dld (D-lactate dehydrogenase (cytochrome)), Helicobacter pylori

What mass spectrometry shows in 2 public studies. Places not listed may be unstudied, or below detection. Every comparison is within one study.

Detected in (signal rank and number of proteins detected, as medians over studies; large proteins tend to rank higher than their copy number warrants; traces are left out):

• cultured cells | rank 810 of 1900 (2 studies, 420 to 1200)

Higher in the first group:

• shaving supernatant of live Helicobacter pylori strain J99 cells | trypsin shaving vs no trypsin, 10 min, unfixed cells | 1.8x (n=4)
• shaving supernatant of live Helicobacter pylori strain J99 cells | trypsin shaving vs no trypsin, 20 min, unfixed cells | 2.4x (n=4)
• shaving supernatant of live Helicobacter pylori strain J99 cells | trypsin shaving vs no trypsin, 30 min, unfixed cells | 2.8x (n=4)